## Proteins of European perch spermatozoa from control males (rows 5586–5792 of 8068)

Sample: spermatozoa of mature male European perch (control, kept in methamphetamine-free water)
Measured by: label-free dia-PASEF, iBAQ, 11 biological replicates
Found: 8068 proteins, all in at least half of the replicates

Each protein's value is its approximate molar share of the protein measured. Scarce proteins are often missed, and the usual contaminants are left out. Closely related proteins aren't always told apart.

Major facilitator superfamily (MFS) profile domain-containing protein (EPR50_G00186040) [A0A484CDZ8]: 2.9 ppm, found in 6 of 11; HMG box domain-containing protein (EPR50_G00214090) [A0A484C8N2]: 2.9 ppm, found in 7 of 11; Bromodomain-containing protein 1 (PFLUV_G00094450) [A0A6A5FDU4]: 2.9 ppm, found in 9 of 11; Desmoplakin SH3 domain-containing protein (PFLUV_G00172980) [A0A6A5ELA4]: 2.9 ppm; RING-type E3 ubiquitin transferase (EPR50_G00107340) [A0A484CX87]: 2.9 ppm, found in 7 of 11; Cadherin domain-containing protein (PFLUV_G00011540) [A0A6A5FS53]: 2.9 ppm, found in 8 of 11; FH2 domain-containing protein (PFLUV_G00167480) [A0A6A5EPH3]: 2.9 ppm, found in 7 of 11; Rab-GAP TBC domain-containing protein (EPR50_G00115920) [A0A484CST0]: 2.9 ppm; Fork-head domain-containing protein (EPR50_G00218470) [A0A484C371]: 2.9 ppm, found in 6 of 11; SET and MYND domain-containing protein 4 (PFLUV_G00190950) [A0A6A5DV11]: 2.9 ppm, found in 8 of 11; Uncharacterized protein (EPR50_G00124670) [A0A484CPX0]: 2.9 ppm, found in 9 of 11; 1-phosphatidylinositol 4,5-bisphosphate phosphodiesterase (EPR50_G00198310) [A0A484C7B6]: 2.9 ppm; RNA helicase (PFLUV_G00165040) [A0A6A5F0T8]: 2.9 ppm, found in 9 of 11; AAA+ ATPase domain-containing protein (EPR50_G00218420) [A0A484C3Y8]: 2.9 ppm, found in 10 of 11; EF-hand domain-containing protein (PFLUV_G00038450) [A0A6A5EP12]: 2.9 ppm, found in 8 of 11; Ig-like domain-containing protein (PFLUV_G00233570) [A0A6A5ELK5]: 2.9 ppm, found in 8 of 11; LIM zinc-binding domain-containing protein (PFLUV_G00101890) [A0A6A5FC85]: 2.9 ppm, found in 9 of 11; Adenosylhomocysteinase (PFLUV_G00059510) [A0A6A5FA13]: 2.9 ppm, found in 6 of 11; DNA topoisomerase 2 (EPR50_G00152760) [A0A484CKX0]: 2.9 ppm, found in 8 of 11; Tubulin--tyrosine ligase-like protein 3 (PFLUV_G00040350) [A0A6A5FKP9]: 2.9 ppm, found in 8 of 11; FYVE-type domain-containing protein (EPR50_G00204550) [A0A484CAT2]: 2.9 ppm, found in 9 of 11; Kinesin light chain (PFLUV_G00167190) [A0A6A5ENW8]: 2.9 ppm, found in 10 of 11; Phosphatidylinositol 4-kinase beta (PFLUV_G00161210) [A0A6A5EI87]: 2.9 ppm, found in 9 of 11; Nucleosome-remodeling factor subunit BPTF (EPR50_G00015380) [A0A484DL77]: 2.9 ppm; Uncharacterized protein (PFLUV_G00059210) [A0A6A5F9Z2]: 2.9 ppm, found in 7 of 11; NOP14 nucleolar protein (PFLUV_G00202670) [A0A6A5DU82]: 2.9 ppm, found in 7 of 11; Pyrin domain-containing protein (PFLUV_G00113180) [A0A6A5F4Q5]: 2.9 ppm, found in 6 of 11; Myelin transcription factor 1 domain-containing protein (EPR50_G00126200) [A0A484CQW3]: 2.9 ppm; non-specific serine/threonine protein kinase (PFLUV_G00063940) [A0A6A5F7P3]: 2.9 ppm, found in 7 of 11.
GRIP domain-containing protein (EPR50_G00177130) [A0A484CBH6]: 2.9 ppm; Poly [ADP-ribose] polymerase (EPR50_G00188230) [A0A484C8Y6]: 2.9 ppm, found in 8 of 11; Plus3 domain-containing protein (EPR50_G00208150) [A0A484CBM0]: 2.9 ppm, found in 9 of 11; Uncharacterized protein (PFLUV_G00152530) [A0A6A5ESC1]: 2.9 ppm, found in 7 of 11; Circadian locomoter output cycles protein kaput (PFLUV_G00008550) [A0A6A5FNY4]: 2.9 ppm, found in 8 of 11; AF-9 ANC1 homology domain-containing protein (PFLUV_G00108180) [A0A6A5ETX9]: 2.9 ppm, found in 7 of 11; Clathrin/coatomer adaptor adaptin-like N-terminal domain-containing protein (EPR50_G00130180) [A0A484CU88]: 2.9 ppm, found in 7 of 11; RUN domain-containing protein (PFLUV_G00243610) [A0A6A5E6K5]: 2.9 ppm, found in 8 of 11; Protocadherin Fat 4 (EPR50_G00105050) [A0A484CWL5]: 2.9 ppm, found in 10 of 11; Striatin N-terminal domain-containing protein (EPR50_G00244000) [A0A484C337]: 2.9 ppm, found in 10 of 11; SANT domain-containing protein (EPR50_G00155940) [A0A484CG02]: 2.9 ppm, found in 9 of 11; DNA polymerase subunit gamma-1 (PFLUV_G00100780) [A0A6A5EY01]: 2.9 ppm, found in 10 of 11; Retinoid isomerohydrolase (PFLUV_G00135420) [A0A6A5F5B4]: 2.9 ppm, found in 7 of 11; PDZ domain-containing protein (EPR50_G00073180) [A0A484D4U4]: 2.9 ppm, found in 6 of 11; SAM domain-containing protein (EPR50_G00229740) [A0A484C4I2]: 2.9 ppm; HOOK N-terminal domain-containing protein (EPR50_G00107140) [A0A484CX66]: 2.9 ppm, found in 10 of 11; Membrane protein, palmitoylated 6a (MAGUK p55 subfamily member 6) (PFLUV_G00083980) [A0A6A5F793]: 2.9 ppm, found in 8 of 11; DRBM domain-containing protein (PFLUV_G00093860) [A0A6A5EZW6]: 2.9 ppm, found in 8 of 11; Beta-lactamase-related domain-containing protein (EPR50_G00071480) [A0A484D636]: 2.9 ppm, found in 8 of 11; KASH domain-containing protein (EPR50_G00068370) [A0A484DA49]: 2.9 ppm, found in 9 of 11; Growth factor receptor-bound protein 14 (EPR50_G00118570) [A0A484CVF7]: 2.9 ppm, found in 6 of 11; RHD domain-containing protein (EPR50_G00092570) [A0A484D3N0]: 2.9 ppm, found in 7 of 11; Signal transducer and activator of transcription (PFLUV_G00141840) [A0A6A5EIN0]: 2.9 ppm, found in 9 of 11; Doublecortin domain-containing protein (EPR50_G00205520) [A0A484C4L8]: 2.9 ppm, found in 7 of 11; Nonsense-mediated mRNA decay factor (EPR50_G00132710) [A0A484CRZ6]: 2.9 ppm, found in 7 of 11; Protein-tyrosine-phosphatase (PFLUV_G00090050) [A0A6A5EGH5]: 2.9 ppm, found in 6 of 11; Calponin-homology (CH) domain-containing protein (EPR50_G00135400) [A0A484CLR3]: 2.9 ppm, found in 10 of 11; C-type lectin domain-containing protein (PFLUV_G00105530) [A0A6A5ET29]: 2.9 ppm, found in 9 of 11; Uncharacterized protein (EPR50_G00001100) [A0A484DNH8]: 2.9 ppm.
Collagen alpha-1(XVII) chain-like (EPR50_G00179500) [A0A484CC18]: 2.9 ppm; Rho GTPase-activating protein 22 (EPR50_G00178100) [A0A484CAY5]: 2.9 ppm, found in 8 of 11; PHD-type domain-containing protein (PFLUV_G00115670) [A0A6A5F592]: 2.9 ppm, found in 8 of 11; Rho-GAP domain-containing protein (PFLUV_G00148400) [A0A6A5EX14]: 2.9 ppm; WH2 domain-containing protein (PFLUV_G00002610) [A0A6A5FN51]: 2.9 ppm, found in 6 of 11; POTRA domain-containing protein (PFLUV_G00095380) [A0A6A5F5X8]: 2.9 ppm, found in 7 of 11; Ubinuclein middle domain-containing protein (PFLUV_G00004070) [A0A6A5FNB3]: 2.9 ppm, found in 8 of 11; Myosin-binding protein C, slow-type (PFLUV_G00263140) [A0A6A5DNF1]: 2.9 ppm, found in 9 of 11; FERM and PDZ domain-containing protein 3 (PFLUV_G00121260) [A0A6A5EZP0]: 2.9 ppm; Collagen IV NC1 domain-containing protein (EPR50_G00194610) [A0A484C7L8]: 2.9 ppm; C2H2-type domain-containing protein (EPR50_G00043730) [A0A484DHN4]: 2.9 ppm, found in 10 of 11; Mitogen-activated protein kinase kinase kinase (PFLUV_G00229940) [A0A6A5E2E9]: 2.9 ppm, found in 9 of 11; Protein MCM10 homolog (EPR50_G00233220) [A0A484C4G4]: 2.9 ppm, found in 10 of 11; non-specific protein-tyrosine kinase (PFLUV_G00082390) [A0A6A5FDE6]: 2.9 ppm, found in 8 of 11; Uncharacterized protein (PFLUV_G00133010) [A0A6A5E478]: 2.9 ppm, found in 7 of 11; Ig-like domain-containing protein (PFLUV_G00236090) [A0A6A5EGI7]: 2.9 ppm, found in 7 of 11; YLP motif-containing protein 1 (PFLUV_G00212960) [A0A6A5DSU9]: 2.9 ppm; Down syndrome cell adhesion molecule like 1 (EPR50_G00025720) [A0A484DIC6]: 2.9 ppm, found in 9 of 11; Granulins domain-containing protein (EPR50_G00161570) [A0A484CML8]: 2.9 ppm, found in 6 of 11; Protein kinase domain-containing protein (EPR50_G00090570) [A0A484D2V7]: 2.9 ppm; threonine--tRNA ligase (PFLUV_G00035500) [A0A6A5FP65]: 2.9 ppm, found in 7 of 11; Ubiquitin-protein ligase E3A (PFLUV_G00274370) [A0A6A5EDL8]: 2.9 ppm, found in 8 of 11; CUB domain-containing protein (EPR50_G00066610) [A0A484D9X8]: 2.9 ppm, found in 8 of 11; Rho GTPase-activating protein 29 (EPR50_G00222500) [A0A484C7X6]: 2.9 ppm, found in 10 of 11; Homeobox domain-containing protein (PFLUV_G00255120) [A0A6A5E1Q4]: 2.9 ppm, found in 7 of 11; RNA polymerase II-associated protein 1 C-terminal domain-containing protein (EPR50_G00204910) [A0A484CA75]: 2.9 ppm, found in 8 of 11; Ras-associating domain-containing protein (EPR50_G00114450) [A0A484CSJ4]: 2.9 ppm, found in 8 of 11; C2H2-type domain-containing protein (EPR50_G00062480) [A0A484D7W8]: 2.9 ppm, found in 7 of 11; CRAL-TRIO domain-containing protein (PFLUV_G00012760) [A0A6A5FSC0]: 2.9 ppm, found in 6 of 11.
PAS domain-containing protein (PFLUV_G00225440) [A0A6A5EIW5]: 2.9 ppm, found in 7 of 11; SAM domain-containing protein (EPR50_G00161360) [A0A484CGP4]: 2.9 ppm; B30.2/SPRY domain-containing protein (PFLUV_G00277280) [A0A6A5EDY1]: 2.9 ppm, found in 9 of 11; Disheveled-associated activator of morphogenesis 2 (PFLUV_G00236680) [A0A6A5DYW6]: 2.9 ppm, found in 9 of 11; Sema domain-containing protein (EPR50_G00152510) [A0A484CLX3]: 2.9 ppm, found in 6 of 11; PR domain zinc finger protein 13 (PFLUV_G00078760) [A0A6A5FD06]: 2.9 ppm, found in 8 of 11; Homeobox domain-containing protein (PFLUV_G00160750) [A0A6A5F0L1]: 2.9 ppm, found in 9 of 11; Tripartite motif-containing protein 65 (EPR50_G00217950) [A0A484C3T1]: 2.9 ppm, found in 8 of 11; SH3 domain-containing protein (EPR50_G00083160) [A0A484D1D0]: 2.8 ppm, found in 7 of 11; Coronin (PFLUV_G00201600) [A0A6A5E4Y4]: 2.8 ppm, found in 10 of 11; Fibrosin-like 1 (EPR50_G00046060) [A0A484DAV8]: 2.8 ppm, found in 7 of 11; C2H2-type domain-containing protein (PFLUV_G00184470) [A0A6A5DYE3]: 2.8 ppm, found in 7 of 11; MICAL-like protein 2 (EPR50_G00159660) [A0A484CH46]: 2.8 ppm, found in 10 of 11; MalT-like TPR region domain-containing protein (EPR50_G00057680) [A0A484D7F9]: 2.8 ppm, found in 7 of 11; VLIG-type G domain-containing protein (PFLUV_G00173500) [A0A6A5DWQ4]: 2.8 ppm, found in 9 of 11; non-specific serine/threonine protein kinase (PFLUV_G00214670) [A0A6A5DSS6]: 2.8 ppm, found in 6 of 11; Voltage-dependent T-type calcium channel subunit alpha (PFLUV_G00247370) [A0A6A5E1S8]: 2.8 ppm, found in 10 of 11; C2H2-type domain-containing protein (EPR50_G00078200) [A0A484D5U7]: 2.8 ppm, found in 8 of 11; Transmembrane and coiled-coil domains protein 1 (EPR50_G00074640) [A0A484D598]: 2.8 ppm, found in 8 of 11; Uncharacterized protein (EPR50_G00162710) [A0A484CN61]: 2.8 ppm, found in 6 of 11; PiggyBac transposable element-derived protein domain-containing protein (EPR50_G00194330) [A0A484CE97]: 2.8 ppm, found in 8 of 11; TOG domain-containing protein (PFLUV_G00102090) [A0A6A5FFJ3]: 2.8 ppm, found in 10 of 11; Rab-GAP TBC domain-containing protein (PFLUV_G00063560) [A0A6A5FKN8]: 2.8 ppm, found in 8 of 11; C2H2-type domain-containing protein (EPR50_G00195690) [A0A484CCX4]: 2.8 ppm, found in 7 of 11; Calpain-1 catalytic subunit (PFLUV_G00167240) [A0A6A5DZ99]: 2.8 ppm, found in 8 of 11; UDENN domain-containing protein (EPR50_G00148160) [A0A484CJ33]: 2.8 ppm, found in 9 of 11; Tantalus-like domain-containing protein (PFLUV_G00243970) [A0A6A5ECX0]: 2.8 ppm, found in 10 of 11; Leucine-rich repeat-containing protein 40 (EPR50_G00095400) [A0A484CZ20]: 2.8 ppm, found in 6 of 11; C2H2-type domain-containing protein (PFLUV_G00045710) [A0A6A5EQS3]: 2.8 ppm.
Disks large homolog 1 (PFLUV_G00107400) [A0A6A5F8P0]: 2.8 ppm, found in 8 of 11; Tankyrase 1-binding protein C-terminal domain-containing protein (EPR50_G00047800) [A0A484DAK9]: 2.8 ppm, found in 10 of 11; Claspin (EPR50_G00146770) [A0A484CJF9]: 2.8 ppm, found in 7 of 11; Phosphatidic acid phosphatase type 2/haloperoxidase domain-containing protein (EPR50_G00124090) [A0A484CNU3]: 2.8 ppm, found in 7 of 11; Tyrosine-protein phosphatase non-receptor type 13 (EPR50_G00170090) [A0A484CFG0]: 2.8 ppm; C2H2-type domain-containing protein (PFLUV_G00050620) [A0A6A5FPW9]: 2.8 ppm, found in 7 of 11; C2H2-type domain-containing protein (PFLUV_G00238150) [A0A6A5DR57]: 2.8 ppm, found in 10 of 11; Sarcosine dehydrogenase (EPR50_G00168130) [A0A484CD40]: 2.8 ppm; Neurogenic mastermind-like N-terminal domain-containing protein (PFLUV_G00025450) [A0A6A5FPY7]: 2.8 ppm, found in 9 of 11; ATF7-interacting protein protein binding domain-containing protein (PFLUV_G00008350) [A0A6A5FJT5]: 2.8 ppm, found in 7 of 11; Round spermatid basic protein 1-like protein (EPR50_G00231690) [A0A484C6Y1]: 2.8 ppm, found in 10 of 11; Protein kinase domain-containing protein (EPR50_G00008600) [A0A484DQ46]: 2.8 ppm, found in 6 of 11; ARID domain-containing protein (PFLUV_G00082710) [A0A6A5FGW6]: 2.8 ppm; C2H2-type domain-containing protein (PFLUV_G00232750) [A0A6A5E300]: 2.8 ppm, found in 10 of 11; VLIG-type G domain-containing protein (PFLUV_G00163890) [A0A6A5F0M4]: 2.8 ppm, found in 10 of 11; Histone-lysine N-methyltransferase (EPR50_G00141510) [A0A484CNE5]: 2.8 ppm; Major facilitator superfamily (MFS) profile domain-containing protein (EPR50_G00121740) [A0A484CWN7]: 2.8 ppm, found in 6 of 11; Signal-induced proliferation-associated 1-like protein 1 (PFLUV_G00215290) [A0A6A5ED67]: 2.8 ppm, found in 10 of 11; Rho-GAP domain-containing protein (PFLUV_G00192000) [A0A6A5EI47]: 2.8 ppm, found in 10 of 11; BTB domain-containing protein (PFLUV_G00045020) [A0A6A5FCH3]: 2.8 ppm, found in 8 of 11; Cyclic nucleotide-binding domain-containing protein (EPR50_G00118590) [A0A484CVG6]: 2.8 ppm, found in 10 of 11; Uncharacterized protein (PFLUV_G00263860) [A0A6A5E8T4]: 2.8 ppm, found in 8 of 11; RB1-inducible coiled-coil protein 1 (PFLUV_G00135250) [A0A6A5E4P9]: 2.8 ppm, found in 9 of 11; PUM-HD domain-containing protein (PFLUV_G00214450) [A0A6A5ECE2]: 2.8 ppm, found in 8 of 11; Mif2/CENP-C cupin domain-containing protein (PFLUV_G00256240) [A0A6A5EAL5]: 2.8 ppm, found in 9 of 11; Orc1-like AAA ATPase domain-containing protein (PFLUV_G00021460) [A0A6A5FPI5]: 2.8 ppm; FIP-RBD domain-containing protein (EPR50_G00015910) [A0A484DMU7]: 2.8 ppm, found in 6 of 11; Ion transport domain-containing protein (EPR50_G00236470) [A0A484BYV5]: 2.8 ppm; RNA helicase (EPR50_G00161010) [A0A484CII2]: 2.8 ppm, found in 10 of 11.
FCH and double SH3 domains protein 2 (PFLUV_G00021410) [A0A6A5FQ37]: 2.8 ppm, found in 7 of 11; Peptidase M12B domain-containing protein (PFLUV_G00122020) [A0A6A5F695]: 2.8 ppm, found in 10 of 11; E3 ubiquitin-protein ligase CBL (EPR50_G00062120) [A0A484D8A0]: 2.8 ppm, found in 9 of 11; Lines homolog 1 (PFLUV_G00028480) [A0A6A5FJN5]: 2.8 ppm, found in 6 of 11; phosphatidylinositol-3,4,5-trisphosphate 5-phosphatase (PFLUV_G00021040) [A0A6A5FHE5]: 2.8 ppm, found in 10 of 11; Mediator complex subunit Med12 domain-containing protein (PFLUV_G00125650) [A0A6A5EVJ6]: 2.8 ppm; Matrix remodeling-associated protein 8 (EPR50_G00041630) [A0A484DFE6]: 2.8 ppm, found in 7 of 11; SP-RING-type domain-containing protein (PFLUV_G00068730) [A0A6A5FDM2]: 2.8 ppm, found in 6 of 11; Phosphodiesterase (PFLUV_G00099560) [A0A6A5ECI6]: 2.8 ppm, found in 9 of 11; EMI domain-containing protein (EPR50_G00075320) [A0A484D595]: 2.8 ppm, found in 8 of 11; Cyclic nucleotide-binding domain-containing protein (EPR50_G00063980) [A0A484D918]: 2.8 ppm, found in 9 of 11; Junctophilin (PFLUV_G00102760) [A0A6A5F601]: 2.8 ppm, found in 10 of 11; non-specific serine/threonine protein kinase (PFLUV_G00196700) [A0A6A5E8L8]: 2.8 ppm, found in 7 of 11; Collagen alpha-1(VII) chain-like (PFLUV_G00264260) [A0A6A5DNJ1]: 2.8 ppm; Valine--tRNA ligase (PFLUV_G00152090) [A0A6A5EJZ1]: 2.8 ppm, found in 9 of 11; SEC7 domain-containing protein (PFLUV_G00239970) [A0A6A5E018]: 2.8 ppm, found in 10 of 11; VPS9 domain-containing protein (PFLUV_G00276500) [A0A6A5DN42]: 2.8 ppm, found in 10 of 11; AXH domain-containing protein (PFLUV_G00056400) [A0A6A5ELU3]: 2.8 ppm, found in 9 of 11; KH domain-containing, RNA-binding, signal transduction-associated protein 2 (PFLUV_G00224250) [A0A6A5E5F3]: 2.8 ppm, found in 7 of 11; Nuclear receptor corepressor 1 (EPR50_G00135430) [A0A484CRV7]: 2.8 ppm; Interferon regulatory factor 2-binding protein 1 & 2 zinc finger domain-containing protein (PFLUV_G00225230) [A0A6A5EPG3]: 2.8 ppm, found in 7 of 11; Tyrosine-protein phosphatase non-receptor type 12 (PFLUV_G00264720) [A0A6A5E8P1]: 2.8 ppm, found in 8 of 11; Fibrillar collagen NC1 domain-containing protein (PFLUV_G00056020) [A0A6A5F977]: 2.8 ppm, found in 10 of 11; HRDC domain-containing protein (EPR50_G00077920) [A0A484D7Z6]: 2.8 ppm, found in 10 of 11; Integrator complex subunit 11 (PFLUV_G00054080) [A0A6A5FLQ6]: 2.8 ppm, found in 7 of 11; GRIP domain-containing protein (PFLUV_G00229820) [A0A6A5E757]: 2.8 ppm, found in 10 of 11; Sfi1 spindle body domain-containing protein (EPR50_G00038720) [A0A484DHH0]: 2.8 ppm; DUF5577 domain-containing protein (PFLUV_G00022890) [A0A6A5FHV2]: 2.8 ppm, found in 6 of 11; U5 small nuclear ribonucleoprotein 200 kDa helicase (PFLUV_G00076940) [A0A6A5FFH0]: 2.8 ppm.
Peptidase metallopeptidase domain-containing protein (EPR50_G00130070) [A0A484CQH8]: 2.8 ppm, found in 6 of 11; DNA-binding protein SATB (EPR50_G00238330) [A0A484BYD9]: 2.8 ppm, found in 8 of 11; UBZ1-type domain-containing protein (PFLUV_G00083860) [A0A6A5F0E9]: 2.8 ppm, found in 8 of 11; BAH domain-containing protein (EPR50_G00215820) [A0A484C2I1]: 2.8 ppm; PH domain-containing protein (PFLUV_G00195940) [A0A6A5EJ50]: 2.8 ppm; Spectrin beta chain (EPR50_G00137030) [A0A484CML6]: 2.8 ppm, found in 10 of 11; Patatin-like phospholipase domain-containing protein 7 (EPR50_G00167980) [A0A484CJ98]: 2.8 ppm, found in 9 of 11; Centromere protein F-like (PFLUV_G00124430) [A0A6A5E761]: 2.8 ppm, found in 9 of 11; Fibronectin type-III domain-containing protein (PFLUV_G00174510) [A0A6A5DW39]: 2.8 ppm, found in 7 of 11; REST corepressor 2 (PFLUV_G00164390) [A0A6A5DXS5]: 2.8 ppm, found in 7 of 11; DDE Tnp4 domain-containing protein (PFLUV_G00093350) [A0A6A5FDM3]: 2.8 ppm, found in 6 of 11; c-SKI SMAD4-binding domain-containing protein (PFLUV_G00098380) [A0A6A5FBH2]: 2.8 ppm, found in 9 of 11; PH domain-containing protein (EPR50_G00208290) [A0A484C587]: 2.8 ppm, found in 7 of 11; TOG domain-containing protein (PFLUV_G00269550) [A0A6A5E685]: 2.8 ppm; SMP-LTD domain-containing protein (PFLUV_G00245930) [A0A6A5DPT8]: 2.8 ppm, found in 10 of 11; Prenylcysteine oxidase 1 (PFLUV_G00201120) [A0A6A5EF32]: 2.8 ppm, found in 6 of 11; DNA (cytosine-5-)-methyltransferase (PFLUV_G00051980) [A0A6A5FBZ6]: 2.8 ppm; UDENN domain-containing protein (PFLUV_G00084440) [A0A6A5FDU5]: 2.8 ppm, found in 9 of 11; RZ-type domain-containing protein (PFLUV_G00047250) [A0A6A5FGD0]: 2.8 ppm; EMI domain-containing protein (PFLUV_G00219110) [A0A6A5EAQ7]: 2.8 ppm, found in 8 of 11; C2H2-type domain-containing protein (EPR50_G00227710) [A0A484C1X7]: 2.8 ppm, found in 8 of 11; Voltage-dependent P/Q-type calcium channel subunit alpha-1A (EPR50_G00156230) [A0A484CLG8]: 2.8 ppm, found in 9 of 11; Leucine-rich repeat flightless-interacting protein 2 (EPR50_G00176020) [A0A484CAT6]: 2.8 ppm, found in 9 of 11; Zinc finger piccolo-type domain-containing protein (EPR50_G00231080) [A0A484C6S3]: 2.8 ppm; histone acetyltransferase (PFLUV_G00242690) [A0A6A5E5E7]: 2.8 ppm; phosphatidylinositol-3,4-bisphosphate 4-phosphatase (PFLUV_G00146780) [A0A6A5EU17]: 2.8 ppm, found in 8 of 11; Centrosomal protein 78 (EPR50_G00052420) [A0A484DCW0]: 2.8 ppm, found in 6 of 11; DH domain-containing protein (PFLUV_G00214150) [A0A6A5EC99]: 2.8 ppm, found in 10 of 11; ATP-binding cassette, sub-family C (CFTR/MRP), member 8 (PFLUV_G00101420) [A0A6A5EY65]: 2.8 ppm, found in 9 of 11.
Uncharacterized protein (EPR50_G00024370) [A0A484DJD2]: 2.8 ppm, found in 7 of 11; Thrombospondin-like N-terminal domain-containing protein (PFLUV_G00224320) [A0A6A5DRR7]: 2.7 ppm, found in 10 of 11; Beta-1,4-N-acetylgalactosaminyltransferase (PFLUV_G00097140) [A0A6A5EWZ0]: 2.7 ppm, found in 8 of 11; PNN-interacting serine/arginine-rich protein (PFLUV_G00078720) [A0A6A5F850]: 2.7 ppm, found in 7 of 11.